# Ras-related protein Rab-13 (RAB13) in Bos taurus

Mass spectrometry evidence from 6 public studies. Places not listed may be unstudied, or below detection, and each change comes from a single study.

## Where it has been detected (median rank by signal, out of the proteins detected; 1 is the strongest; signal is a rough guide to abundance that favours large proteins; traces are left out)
- myoblasts [no. 900 of 4800 (1 study)]
- cumulus cells [no. 640 of 2100 (1 study)]
- milk somatic cells [no. 600 of 1500 (1 study)]
- MDBK cells [no. 1800 of 3100 (1 study)]
- granulosa cells [no. 2200 of 4100 (1 study)]
- MDBK cells (Bos taurus with Caprine alphaherpesvirus 1) [no. 1900 of 3100 (1 study)]
- kidney [no. 2800 of 5200 (1 study)]